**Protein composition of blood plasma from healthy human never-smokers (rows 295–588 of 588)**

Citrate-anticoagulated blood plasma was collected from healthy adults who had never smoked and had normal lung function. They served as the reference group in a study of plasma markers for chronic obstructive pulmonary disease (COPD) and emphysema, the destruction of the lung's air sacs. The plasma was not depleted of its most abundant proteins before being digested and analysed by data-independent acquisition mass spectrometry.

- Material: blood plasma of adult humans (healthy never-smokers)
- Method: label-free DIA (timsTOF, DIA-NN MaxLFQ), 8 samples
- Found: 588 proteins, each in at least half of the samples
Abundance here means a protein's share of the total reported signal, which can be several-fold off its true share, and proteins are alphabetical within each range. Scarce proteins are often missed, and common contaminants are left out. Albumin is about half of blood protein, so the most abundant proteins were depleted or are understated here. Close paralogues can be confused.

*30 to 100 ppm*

- ABCB9
- ABI3BP
- ADAMDEC1
- ADGRG6
- ADIPOQ
- ANGPTL3
- ANTXR2
- APOA5
- B3GNT2
- CAT
- CD163
- CHGA
- COL18A1
- DPEP2
- DSG2
- ENG
- ENO1
- ENPP2
- FCGR3A
- FERMT3
- FGL1
- FUCA1
- GAPDH
- GLIPR2
- GNPTG
- HEG1
- HSPG2
- IGF2R
- IGHV1-24
- IGHV3-30/IGHV3-30-5
- IGHV3-35
- IGHV4-4
- IGLV5-39
- ITGB1
- LAMP2
- LDHA
- LMAN2
- LRP1
- LTA4H
- LTF
- MCAM
- MMRN2
- NCAM1
- NEO1
- NRP1
- OAF
- OGN
- OLFM1
- PI16
- POSTN
- PTPRG
- PTPRJ
- RAP1B
- RNASE4
- SERPINA11
- SOD3
- SPARCL1
- SPP2
- THBS4
- TLN1
- TNC
- TNXB
- TPI1
- TUBA4A
- TUBB
- VNN1

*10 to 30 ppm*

- ACE
- ACTN1
- ADA2
- ADAMTSL4
- ADGRF5
- ALCAM
- ALDOA
- ALDOB
- ANGPTL6
- ANTXR1
- ANXA2
- BASP1
- BLMH
- BLVRB
- BPIFB1
- CA2
- CACNA2D1
- CAP1
- CAVIN2
- CD109
- CD84
- CDH2
- CDH6
- CFHR1
- CFL1
- CFP
- CILP
- CKM
- CNTN3
- COL6A1
- CORO1A
- CRHBP
- CRISP3
- CTSD
- CTSF
- DAG1
- DSP
- EEF1A1/EEF1A1P5
- EXTL2
- F8
- FAH
- FGL2
- FUCA2
- GDI2
- GP5
- GPI
- H2AC4/H2AC11/H2AC7/…
- HLA-B
- HSPA8
- HSPB1
- HYAL1
- HYOU1
- ICOSLG
- IGFBP5
- IGFBP7
- IGHV2-5
- IGKV2D-30
- IGLV2-8
- IL6ST
- ILK
- INHBC
- ISLR
- ITGA2B
- ITGB3
- JUP
- KCTD12
- KIT
- KRTDAP
- LAMB1
- LAMP1
- LILRA3
- MAN2A1
- MAN2A2
- MENT
- MINPP1
- MMP2
- MMRN1
- MRC1
- MSN
- MYH9
- MYL12B/MYL12A
- MYL6
- MYOC
- NAGLU
- NCAM2
- NID1
- NME3
- OIT3
- P4HB
- PAM
- PARVB
- PCDH18
- PCSK9
- PDGFRB
- PDIA3
- PEBP4
- PEPD
- PLA2G7
- PLEK
- PPIA
- PPIB
- PRCP
- PRDX6
- PRG2
- PTPRF
- PTPRM
- QPCT
- RAB10
- RARRES2
- ROBO4
- S100A8
- S100A9
- SERPINB1
- SLC3A2
- SLC4A1
- SVEP1
- TAGLN2
- TKT
- TPM4
- TSKU
- TTN
- TUBA1B
- TUBB1
- WDR1

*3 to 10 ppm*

- ADGRE5
- AMY2A
- ARF3/ARF1
- ARG1
- ARHGAP1
- ATF6
- ATF6B
- ATP5F1B
- B4GAT1
- BMP1
- CAPN1
- CBLN4
- CD248
- CES1
- CLSTN1
- COL15A1
- CR2
- CSTB
- CTSB
- DKK3
- DMKN
- EGFR
- ENPEP
- ERAP1
- ERAP2
- EXT1
- FAP
- FCGR2A
- FGFR4
- GANAB
- GP1BB
- GSR
- GSTO1
- H1-4/H1-2/H1-3
- H6PD
- HSPA1A/HSPA1B
- IDH1
- IGHV1-45
- IGHV3-9
- IL1R2
- INHBE
- ITGA2
- ITGB2
- L1CAM
- LCN2
- LIPC
- LTBP1
- MDH1
- MERTK
- MGAT1
- MMP9
- MPO
- NOMO3/NOMO1/NOMO2
- OLFM2
- PAPLN
- PCDH12
- PECAM1
- PKHD1L1
- PLXNB1
- PLXNB2
- PNP
- PRAP1
- PRDX1
- PRKCSH
- PSMA2
- PSMA3
- PSMA7
- PSMB3
- PTPRS
- RELN
- RNH1
- RSU1
- SH3BGRL3
- SLC38A10
- SNED1
- SSC5D
- STAB1
- STAB2
- STOM
- TALDO1
- TGFBR3
- TGOLN2
- TPM3
- TRHDE
- TYMP

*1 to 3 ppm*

- ANXA1
- ARPC1B
- B4GALT1
- CNTN4
- COL1A1
- CTSZ
- FABP1
- GSS
- LGALS3
- LTBP2
- NME1
- NUCB1
- PCSK6
- PDCD6
- PSMA5
- SEMA4B
- SPTB
- VAT1

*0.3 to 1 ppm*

- HTRA1